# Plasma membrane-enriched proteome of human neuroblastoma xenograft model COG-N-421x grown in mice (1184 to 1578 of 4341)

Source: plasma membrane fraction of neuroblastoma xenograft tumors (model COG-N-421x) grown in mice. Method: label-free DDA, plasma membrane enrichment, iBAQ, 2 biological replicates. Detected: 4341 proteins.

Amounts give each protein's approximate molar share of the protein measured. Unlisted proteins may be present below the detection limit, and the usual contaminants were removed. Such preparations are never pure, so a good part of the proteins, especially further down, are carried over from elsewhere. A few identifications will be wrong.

gene name	name	amount (ppm)	seen in
TSPAN3	Tetraspanin-3	88	2/2
ORMDL3	ORM1-like protein 3	88	2/2
VMP1	Vacuole membrane protein 1	88	2/2
COX15	Heme A synthase COX15	87	2/2
AP1S1	AP-1 complex subunit sigma-1A	87	2/2
SPTLC1	Serine palmitoyltransferase 1	87	2/2
ELOVL5	Very long chain fatty acid elongase 5	87	2/2
SRSF6	Serine/arginine-rich splicing factor 6	86	2/2
PAK2	Serine/threonine-protein kinase PAK 2	86	2/2
MCM6	DNA replication licensing factor MCM6	86	2/2
FBL	rRNA 2'-O-methyltransferase fibrillarin	86	2/2
SEC11C	Signal peptidase complex catalytic subunit SEC11C	86	2/2
SVIP	Small VCP/p97-interacting protein	86	2/2
CLU	Clusterin	86	2/2
LRRC57	Leucine-rich repeat-containing protein 57	85	2/2
GFRA3	GDNF family receptor alpha-3	85	2/2
LSM5	U6 snRNA-associated Sm-like protein LSm5	85	1/2
NCLN	BOS complex subunit NCLN	85	2/2
EFNB1	Ephrin-B1	85	2/2
UBA5	Ubiquitin-like modifier-activating enzyme 5	85	2/2
SURF4	Surfeit locus protein 4	85	2/2
PSMD4	26S proteasome non-ATPase regulatory subunit 4	85	2/2
EIF3M	Eukaryotic translation initiation factor 3 subunit M	85	2/2
ARHGAP1	Rho GTPase-activating protein 1	85	2/2
CNRIP1	CB1 cannabinoid receptor-interacting protein 1	85	2/2
CRTAP	Cartilage-associated protein	84	2/2
CUTA	Protein CutA	84	2/2
EPRS1	Bifunctional glutamate/proline--tRNA ligase	84	2/2
DNAJC9	DnaJ homolog subfamily C member 9	84	2/2
STRAP	Serine-threonine kinase receptor-associated protein	83	2/2
SORD	Sorbitol dehydrogenase	83	2/2
SYNE1	Nesprin-1	83	2/2
ELOB	Elongin-B	83	2/2
ARPC3	Actin-related protein 2/3 complex subunit 3	83	2/2
STEAP3	Metalloreductase STEAP3	83	2/2
MYL1	Myosin light chain 1/3, skeletal muscle isoform	83	1/2
ATP13A1	Endoplasmic reticulum transmembrane helix translocase	83	2/2
EIF3B	Eukaryotic translation initiation factor 3 subunit B	83	2/2
EIF3E	Eukaryotic translation initiation factor 3 subunit E	82	2/2
ABCE1	ATP-binding cassette sub-family E member 1	82	2/2
BID	BH3-interacting domain death agonist	82	2/2
PPIC	Peptidyl-prolyl cis-trans isomerase C	82	2/2
ATP8A1	Phospholipid-transporting ATPase IA	82	2/2
FDPS	Farnesyl pyrophosphate synthase	82	2/2
ARL10	ADP-ribosylation factor-like protein 10	82	2/2
CIAO2B	Cytosolic iron-sulfur assembly component 2B	82	2/2
PFDN6	Prefoldin subunit 6	81	2/2
CRIP2	Cysteine-rich protein 2	81	2/2
DDX3X	ATP-dependent RNA helicase DDX3X	81	2/2
RPS23	Small ribosomal subunit protein uS12	81	2/2
PSEN1	Presenilin-1	81	2/2
DDAH2	Putative hydrolase DDAH2	81	2/2
HYAL2	Hyaluronidase-2	81	2/2
BAG6	Large proline-rich protein BAG6	80	2/2
PSMD12	26S proteasome non-ATPase regulatory subunit 12	80	2/2
EFTUD2	116 kDa U5 small nuclear ribonucleoprotein component	80	2/2
TSPAN13	Tetraspanin-13	79	2/2
WASH6P	WAS protein family homolog 6	79	2/2
APP	Amyloid-beta precursor protein	79	2/2
NPEPPS	Puromycin-sensitive aminopeptidase	79	2/2
USP5	Ubiquitin carboxyl-terminal hydrolase 5	79	2/2
ADD2	Beta-adducin	79	2/2
STT3B	Dolichyl-diphosphooligosaccharide--protein glycosyltransferase subunit STT3B	79	2/2
SNRPD3	Small nuclear ribonucleoprotein Sm D3	79	2/2
TNPO1	Transportin-1	78	2/2
AASDHPPT	L-aminoadipate-semialdehyde dehydrogenase-phosphopantetheinyl transferase	78	2/2
MBP	Myelin basic protein	78	1/2
NDUFAF2	NADH dehydrogenase [ubiquinone] 1 alpha subcomplex assembly factor 2	78	2/2
NUDT21	Cleavage and polyadenylation specificity factor subunit 5	78	2/2
STXBP3	Syntaxin-binding protein 3	78	2/2
ERGIC3	Endoplasmic reticulum-Golgi intermediate compartment protein 3	78	2/2
DDX21	Nucleolar RNA helicase 2	77	2/2
TOR1AIP1	Torsin-1A-interacting protein 1	77	2/2
ITGA6	Integrin alpha-6	77	2/2
PIGX	GPI alpha-1,4-mannosyltransferase I, stabilizing subunit	77	2/2
USO1	General vesicular transport factor p115	77	2/2
TMCO1	Calcium load-activated calcium channel	77	2/2
SYT1	Synaptotagmin-1	77	2/2
DHX15	ATP-dependent RNA helicase DHX15	77	2/2
MCM4	DNA replication licensing factor MCM4	77	2/2
DDB1	DNA damage-binding protein 1	76	2/2
BLVRA	Biliverdin reductase A	76	2/2
EMC1	ER membrane protein complex subunit 1	76	2/2
PLIN1	Perilipin-1	76	1/2
PEA15	Astrocytic phosphoprotein PEA-15	76	2/2
G6PC3	Glucose-6-phosphatase 3	76	1/2
LPCAT1	Lysophosphatidylcholine acyltransferase 1	76	2/2
HAT1	Histone acetyltransferase type B catalytic subunit	76	2/2
ECHS1	Enoyl-CoA hydratase, mitochondrial	76	2/2
NUP62	Nuclear pore glycoprotein p62	75	2/2
ATP6V1C1	V-type proton ATPase subunit C 1	75	2/2
NUCB2	Nucleobindin-2	75	2/2
FAM20B	Glycosaminoglycan xylosylkinase	75	2/2
PIGT	GPI-anchor transamidase component PIGT	75	2/2
DYNLT1	Dynein light chain Tctex-type 1	75	2/2
GPD2	Glycerol-3-phosphate dehydrogenase, mitochondrial	75	2/2
COPE	Coatomer subunit epsilon	75	2/2
POTEE	POTE ankyrin domain family member E	75	2/2
TARDBP	TAR DNA-binding protein 43	74	2/2
TDRKH	Tudor and KH domain-containing protein	74	2/2
NOP56	Nucleolar protein 56	74	2/2
EIF3K	Eukaryotic translation initiation factor 3 subunit K	74	2/2
DEGS1	Sphingolipid delta(4)-desaturase DES1	74	2/2
FGG	Fibrinogen gamma chain	74	2/2
UBE2K	Ubiquitin-conjugating enzyme E2 K	74	2/2
EIF3G	Eukaryotic translation initiation factor 3 subunit G	74	2/2
CHLSN	Protein cholesin	74	2/2
FADS1	Acyl-CoA (8-3)-desaturase	74	2/2
SMS	Spermine synthase	74	2/2
SERINC1	Serine incorporator 1	73	2/2
ACTR1B	Beta-centractin	73	2/2
OGDH	2-oxoglutarate dehydrogenase complex component E1	73	2/2
EIF2S1	Eukaryotic translation initiation factor 2 subunit 1	73	2/2
CACNA2D2	Voltage-dependent calcium channel subunit alpha-2/delta-2	73	2/2
SNRNP200	U5 small nuclear ribonucleoprotein 200 kDa helicase	73	2/2
MPZL1	Myelin protein zero-like protein 1	73	2/2
UGP2	UTP--glucose-1-phosphate uridylyltransferase	73	2/2
PPP2R5E	Serine/threonine-protein phosphatase 2A 56 kDa regulatory subunit epsilon isoform	72	2/2
RAB6D	Ras-related protein Rab-6D	72	2/2
SRC	Proto-oncogene tyrosine-protein kinase Src	72	2/2
GET4	Golgi to ER traffic protein 4 homolog	72	2/2
CBR1	Carbonyl reductase [NADPH] 1	72	2/2
TRIP13	Pachytene checkpoint protein 2 homolog	71	2/2
MARS1	Methionine--tRNA ligase, cytoplasmic	71	2/2
SF3B6	Splicing factor 3B subunit 6	71	2/2
KTN1	Kinectin	71	2/2
TFAM	Transcription factor A, mitochondrial	71	2/2
SPATS2	Spermatogenesis-associated serine-rich protein 2	71	1/2
EWSR1	RNA-binding protein EWS	71	2/2
SND1	Staphylococcal nuclease domain-containing protein 1	71	2/2
GET3	ATPase GET3	71	2/2
SCRN1	Secernin-1	71	2/2
FARSA	Phenylalanine--tRNA ligase alpha subunit	71	2/2
NOMO2/NOMO3	BOS complex subunit NOMO2	70	2/2
QARS1	Glutamine--tRNA ligase	70	2/2
TBCB	Tubulin-folding cofactor B	70	2/2
PABPC1	Polyadenylate-binding protein 1	70	2/2
SLC10A4	Sodium/bile acid cotransporter 4	70	2/2
CDK6	Cyclin-dependent kinase 6	69	2/2
RNF5	E3 ubiquitin-protein ligase RNF5	69	2/2
ATXN2	Ataxin-2	69	1/2
NSDHL	Sterol-4-alpha-carboxylate 3-dehydrogenase, decarboxylating	69	2/2
SEC11A	Signal peptidase complex catalytic subunit SEC11A	69	2/2
PSMB7	Proteasome subunit beta type-7	69	2/2
RSL1D1	Ribosomal L1 domain-containing protein 1	69	2/2
ERP44	Endoplasmic reticulum resident protein 44	69	2/2
TSPAN2	Tetraspanin-2	69	2/2
TMEM41B	Transmembrane protein 41B	69	2/2
VAMP8	Vesicle-associated membrane protein 8	69	1/2
FUS	RNA-binding protein FUS	69	2/2
SPRYD7	SPRY domain-containing protein 7	68	2/2
DLST	Dihydrolipoyllysine-residue succinyltransferase component of 2-oxoglutarate dehydrogenase complex, mitochondrial	68	2/2
CDH13	Cadherin-13	68	2/2
PDAP1	28 kDa heat- and acid-stable phosphoprotein	68	2/2
TSPAN18	Tetraspanin-18	68	2/2
ADPGK	ADP-dependent glucokinase	68	2/2
KPNA2	Importin subunit alpha-1	68	2/2
APOOL	MICOS complex subunit MIC27	67	2/2
WDR82	WD repeat-containing protein 82	67	2/2
TMX3	Protein disulfide-isomerase TMX3	67	2/2
MCM2	DNA replication licensing factor MCM2	67	2/2
GPR107	Protein GPR107	67	2/2
ITPA	Inosine triphosphate pyrophosphatase	67	2/2
PYCR2	Pyrroline-5-carboxylate reductase 2	67	2/2
SELENOI	Ethanolaminephosphotransferase 1	67	2/2
ITFG1	T-cell immunomodulatory protein	66	2/2
SYT11	Synaptotagmin-11	66	2/2
TPD52	Tumor protein D52	66	2/2
MOGS	Mannosyl-oligosaccharide glucosidase	66	2/2
MTCL3	Microtubule cross-linking factor 3	66	2/2
SF3B5	Splicing factor 3B subunit 5	66	2/2
NDUFAB1	Acyl carrier protein, mitochondrial	65	2/2
GOSR1	Golgi SNAP receptor complex member 1	65	2/2
EIF2S2	Eukaryotic translation initiation factor 2 subunit 2	65	2/2
RPA2	Replication protein A 32 kDa subunit	65	2/2
CLCN3	H(+)/Cl(-) exchange transporter 3	65	2/2
MFF	Mitochondrial fission factor	65	2/2
CST3	Cystatin-C	64	2/2
ACP1	Low molecular weight phosphotyrosine protein phosphatase	64	2/2
TXN2	Thioredoxin, mitochondrial	64	2/2
NOP58	Nucleolar protein 58	64	2/2
FAIM2	Protein lifeguard 2	64	2/2
IDH1	Isocitrate dehydrogenase [NADP] cytoplasmic	64	2/2
SEPTIN6	Septin-6	64	2/2
KDSR	3-ketodihydrosphingosine reductase	64	2/2
PCYOX1L	Prenylcysteine oxidase 1-like	64	2/2
ITGB5	Integrin beta-5	64	2/2
LSM3	U6 snRNA-associated Sm-like protein LSm3	64	1/2
ACTL6A	Actin-like protein 6A	64	2/2
STX10	Syntaxin-10	64	2/2
SEMA4C	Semaphorin-4C	64	2/2
ALDOC	Fructose-bisphosphate aldolase C	64	2/2
TMEM222	Transmembrane protein 222	64	2/2
JAG1	Protein jagged-1	63	2/2
LUC7L3	Luc7-like protein 3	63	2/2
PAFAH1B1	Platelet-activating factor acetylhydrolase IB subunit beta	63	2/2
MAP4K4	Mitogen-activated protein kinase kinase kinase kinase 4	63	2/2
SLC9A6	Sodium/hydrogen exchanger 6	63	2/2
PSMD3	26S proteasome non-ATPase regulatory subunit 3	63	2/2
SEC62	Translocation protein SEC62	63	2/2
GPC1	Glypican-1	63	2/2
VTA1	Vacuolar protein sorting-associated protein VTA1 homolog	63	2/2
FLNA	Filamin-A	63	2/2
PHOX2A	Paired mesoderm homeobox protein 2A	62	2/2
RRM2	Ribonucleoside-diphosphate reductase subunit M2	62	2/2
VTI1A	Vesicle transport through interaction with t-SNAREs homolog 1A	62	2/2
NPDC1	Neural proliferation differentiation and control protein 1	62	2/2
FECH	Ferrochelatase, mitochondrial	62	2/2
SYNGR3	Synaptogyrin-3	62	1/2
CLPB	Mitochondrial disaggregase	62	2/2
MFN2	Mitofusin-2	62	2/2
GSTO1	Glutathione S-transferase omega-1	62	2/2
RAB39B	Ras-related protein Rab-39B	62	2/2
TMEM87A	Transmembrane protein 87A	62	2/2
SNRPD1	Small nuclear ribonucleoprotein Sm D1	62	1/2
RPA1	Replication protein A 70 kDa DNA-binding subunit	62	2/2
XKR7	XK-related protein 7	62	2/2
STMN3	Stathmin-3	61	2/2
COPS3	COP9 signalosome complex subunit 3	61	2/2
HK1	Hexokinase-1	61	2/2
CDKN2A	Cyclin-dependent kinase inhibitor 2A	61	2/2
PUF60	Poly(U)-binding-splicing factor PUF60	61	2/2
TMEM106B	Transmembrane protein 106B	61	2/2
ACAT1	Acetyl-CoA acetyltransferase, mitochondrial	61	2/2
TPM1	Tropomyosin alpha-1 chain	61	2/2
SNAP23	Synaptosomal-associated protein 23	61	2/2
SPTA1	Spectrin alpha chain, erythrocytic 1	61	2/2
SSR3	Translocon-associated protein subunit gamma	61	2/2
ASPH	Aspartyl/asparaginyl beta-hydroxylase	61	2/2
EIF4A2	Eukaryotic initiation factor 4A-II	61	2/2
DRG1	Developmentally-regulated GTP-binding protein 1	61	2/2
ESD	S-formylglutathione hydrolase	61	2/2
BTF3	Transcription factor BTF3	60	2/2
PTGES2	Prostaglandin E synthase 2	60	2/2
OLA1	Obg-like ATPase 1	60	2/2
RDH14	Retinol dehydrogenase 14	60	2/2
SNRPB2	U2 small nuclear ribonucleoprotein B''	60	2/2
ILK	Scaffold protein ILK	60	2/2
TMEM179B	Transmembrane protein 179B	60	2/2
MTARC1	Mitochondrial amidoxime-reducing component 1	60	2/2
FUNDC2	FUN14 domain-containing protein 2	60	1/2
ACAT2	Acetyl-CoA acetyltransferase, cytosolic	60	2/2
DNAJC10	DnaJ homolog subfamily C member 10	60	2/2
DLL3	Delta-like protein 3	60	2/2
AAAS	Aladin	60	2/2
ODR4	Protein odr-4 homolog	59	2/2
RTRAF	RNA transcription, translation and transport factor protein	59	2/2
ATP9A	Probable phospholipid-transporting ATPase IIA	59	2/2
UGDH	UDP-glucose 6-dehydrogenase	59	2/2
FKBP10	Peptidyl-prolyl cis-trans isomerase FKBP10	59	2/2
IARS1	Isoleucine--tRNA ligase, cytoplasmic	59	2/2
TMEM184C	Transmembrane protein 184C	59	2/2
CCDC167	Coiled-coil domain-containing protein 167	59	1/2
ERLIN1	Erlin-1	59	2/2
COPG1	Coatomer subunit gamma-1	58	2/2
RFC3	Replication factor C subunit 3	58	2/2
TIPRL	TIP41-like protein	58	2/2
SPTLC2	Serine palmitoyltransferase 2	58	2/2
ACSL1	Long-chain-fatty-acid--CoA ligase 1	58	2/2
MT-ND1	NADH-ubiquinone oxidoreductase chain 1	58	2/2
KGD4	Alpha-ketoglutarate dehydrogenase component 4	58	2/2
ACOT7	Cytosolic acyl coenzyme A thioester hydrolase	57	2/2
SNX1	Sorting nexin-1	57	2/2
AP1B1	AP-1 complex subunit beta-1	57	2/2
POLR2H	DNA-directed RNA polymerases I, II, and III subunit RPABC3	57	2/2
AIMP2	Aminoacyl tRNA synthase complex-interacting multifunctional protein 2	57	2/2
PDCD10	Programmed cell death protein 10	57	2/2
GNS	N-acetylglucosamine-6-sulfatase	57	2/2
BTN2A1	Butyrophilin subfamily 2 member A1	57	2/2
RAD23B	UV excision repair protein RAD23 homolog B	57	2/2
CADM3	Cell adhesion molecule 3	57	2/2
GRB2	Growth factor receptor-bound protein 2	57	2/2
VBP1	Prefoldin subunit 3	57	2/2
CLIC4	Chloride intracellular channel protein 4	57	2/2
GLRX3	Glutaredoxin-3	56	2/2
DHRS7	Dehydrogenase/reductase SDR family member 7	56	2/2
PSENEN	Gamma-secretase subunit PEN-2	56	1/2
ATP6AP1	V-type proton ATPase subunit S1	56	2/2
UBE2G2	Ubiquitin-conjugating enzyme E2 G2	56	1/2
GMPS	GMP synthase [glutamine-hydrolyzing]	56	2/2
MAD2L1	Mitotic spindle assembly checkpoint protein MAD2A	56	2/2
MYOF	Myoferlin	56	2/2
ATP6AP2	Renin receptor	56	2/2
HSP90AB4P	Putative heat shock protein HSP 90-beta 4	56	2/2
WDFY1	WD repeat and FYVE domain-containing protein 1	56	2/2
TNFAIP8L2	Tumor necrosis factor alpha-induced protein 8-like protein 2	55	2/2
VAMP7	Vesicle-associated membrane protein 7	55	2/2
SF3B1	Splicing factor 3B subunit 1	55	2/2
CLIC1	Chloride intracellular channel protein 1	55	2/2
COPG2	Coatomer subunit gamma-2	54	2/2
SPARC	SPARC	54	2/2
MAN1A2	Mannosyl-oligosaccharide 1,2-alpha-mannosidase IB	54	2/2
FUBP1	Far upstream element-binding protein 1	54	2/2
RETREG2	Reticulophagy regulator 2	54	2/2
KCTD12	BTB/POZ domain-containing protein KCTD12	54	2/2
CAVIN1	Caveolae-associated protein 1	54	2/2
TAGLN3	Transgelin-3	53	2/2
PHOX2B	Paired mesoderm homeobox protein 2B	53	2/2
MIA3	Transport and Golgi organization protein 1 homolog	53	2/2
RBM34	RNA-binding protein 34	53	1/2
KIDINS220	Kinase D-interacting substrate of 220 kDa	53	2/2
SHMT2	Serine hydroxymethyltransferase, mitochondrial	52	2/2
ARCN1	Coatomer subunit delta	52	2/2
TRMT112	Multifunctional methyltransferase subunit TRM112-like protein	52	2/2
SRP19	Signal recognition particle 19 kDa protein	52	2/2
RGMB	Repulsive guidance molecule B	52	2/2
ECE1	Endothelin-converting enzyme 1	52	2/2
AGPS	Alkyldihydroxyacetonephosphate synthase, peroxisomal	52	2/2
ORMDL1	ORM1-like protein 1	52	1/2
PPDPF	Pancreatic progenitor cell differentiation and proliferation factor	52	2/2
VWA5B2	von Willebrand factor A domain-containing protein 5B2	52	2/2
ALG1	Chitobiosyldiphosphodolichol beta-mannosyltransferase	52	2/2
KRAS	GTPase KRas	52	2/2
BRK1	Protein BRICK1	51	2/2
RHBDD2	Rhomboid domain-containing protein 2	51	2/2
HNRNPAB	Heterogeneous nuclear ribonucleoprotein A/B	51	2/2
ECI1	Enoyl-CoA delta isomerase 1, mitochondrial	51	2/2
DCTN1	Dynactin subunit 1	51	2/2
TMEM163	Transmembrane protein 163	51	2/2
CPXM1	Probable carboxypeptidase X1	51	2/2
COPS7B	COP9 signalosome complex subunit 7b	51	2/2
UQCC2	Ubiquinol-cytochrome c reductase complex assembly factor 2	51	2/2
UCHL5	Ubiquitin carboxyl-terminal hydrolase isozyme L5	51	2/2
NTPCR	Cancer-related nucleoside-triphosphatase	51	2/2
EIF4G1	Eukaryotic translation initiation factor 4 gamma 1	51	2/2
TTLL12	Tubulin--tyrosine ligase-like protein 12	51	2/2
VPS28	Vacuolar protein sorting-associated protein 28 homolog	51	2/2
ALDH7A1	Alpha-aminoadipic semialdehyde dehydrogenase	51	2/2
SELENOT	Thioredoxin reductase-like selenoprotein T	51	2/2
CTNNBL1	Beta-catenin-like protein 1	50	2/2
DTD1	D-aminoacyl-tRNA deacylase 1	50	2/2
PSMD10	26S proteasome non-ATPase regulatory subunit 10	50	2/2
FBXL20	F-box/LRR-repeat protein 20	50	2/2
ABI2	Abl interactor 2	50	2/2
MRTO4	mRNA turnover protein 4 homolog	50	2/2
PRKRA	Interferon-inducible double-stranded RNA-dependent protein kinase activator A	50	2/2
COPS8	COP9 signalosome complex subunit 8	50	2/2
TBL2	Transducin beta-like protein 2	50	2/2
PIN4	Peptidyl-prolyl cis-trans isomerase NIMA-interacting 4	50	2/2
RSPRY1	RING finger and SPRY domain-containing protein 1	50	2/2
ALG5	Dolichyl-phosphate beta-glucosyltransferase	50	2/2
DLG1	Disks large homolog 1	50	2/2
TMED3	Transmembrane emp24 domain-containing protein 3	50	2/2
GPN1	GPN-loop GTPase 1	50	2/2
ABCC4	ATP-binding cassette sub-family C member 4	50	2/2
CHRFAM7A/CHRNA7	CHRNA7-FAM7A fusion protein	49	1/2
MAP1LC3B/MAP1LC3B2	Microtubule-associated protein 1 light chain 3 beta	49	1/2
PPAT	Amidophosphoribosyltransferase	49	2/2
ABCF1	ATP-binding cassette sub-family F member 1	49	2/2
SMAP	Small acidic protein	49	1/2
ADRA2A	Alpha-2A adrenergic receptor	49	2/2
H1-4	Histone H1.4	49	1/2
AUP1	Lipid droplet-regulating VLDL assembly factor AUP1	49	2/2
ITM2B	Integral membrane protein 2B	49	2/2
YME1L1	ATP-dependent zinc metalloprotease YME1L1	49	2/2
CHRNA3	Neuronal acetylcholine receptor subunit alpha-3	49	2/2
RFC2	Replication factor C subunit 2	49	2/2
RNF150	RING finger protein 150	49	2/2
ZNF207	BUB3-interacting and GLEBS motif-containing protein ZNF207	48	2/2
MPP3	MAGUK p55 subfamily member 3	48	2/2
ATP2C1	Calcium-transporting ATPase type 2C member 1	48	2/2
TSG101	Tumor susceptibility gene 101 protein	48	2/2
CAMK2G	Calcium/calmodulin-dependent protein kinase type II subunit gamma	48	2/2
CDK5	Cyclin-dependent kinase 5	48	2/2
LEPROTL1	Leptin receptor overlapping transcript-like 1	48	1/2
TIMM10	Mitochondrial import inner membrane translocase subunit Tim10	48	2/2
PRKAR1A	cAMP-dependent protein kinase type I-alpha regulatory subunit	48	2/2
EHD1	EH domain-containing protein 1	48	2/2
BSCL2	Seipin	48	2/2
PYGB	Glycogen phosphorylase, brain form	48	2/2
CHD4	Chromodomain-helicase-DNA-binding protein 4	48	2/2
PIN1	Peptidyl-prolyl cis-trans isomerase NIMA-interacting 1	48	2/2
MSH2	DNA mismatch repair protein Msh2	47	2/2
SCG2	Secretogranin-2	47	2/2
KATNAL2	Katanin p60 ATPase-containing subunit A-like 2	47	2/2
LSM6	U6 snRNA-associated Sm-like protein LSm6	47	1/2
PDCL3	Phosducin-like protein 3	47	2/2
MBLAC2	Acyl-coenzyme A thioesterase MBLAC2	47	2/2
CD320	CD320 antigen	47	2/2
HSPA13	Heat shock 70 kDa protein 13	47	2/2
TMEM167A	Protein kish-A	47	2/2
KLC1	Kinesin light chain 1	47	2/2
MELTF	Melanotransferrin	47	2/2
GLRX5	Glutaredoxin-related protein 5, mitochondrial	47	2/2
MYO1C	Unconventional myosin-Ic	47	2/2
NDUFAF1	Complex I intermediate-associated protein 30, mitochondrial	47	2/2
VPS4B	Vacuolar protein sorting-associated protein 4B	47	2/2
TMUB1	Transmembrane and ubiquitin-like domain-containing protein 1	47	1/2
TSC1	Hamartin	46	1/2
CAMLG	Guided entry of tail-anchored proteins factor CAMLG	46	2/2
SGTA	Small glutamine-rich tetratricopeptide repeat-containing protein alpha	46	2/2
GOLM1	Golgi membrane protein 1	46	2/2
TALDO1	Transaldolase	46	2/2
KARS1	Lysine--tRNA ligase	46	2/2
ERLEC1	Endoplasmic reticulum lectin 1	46	2/2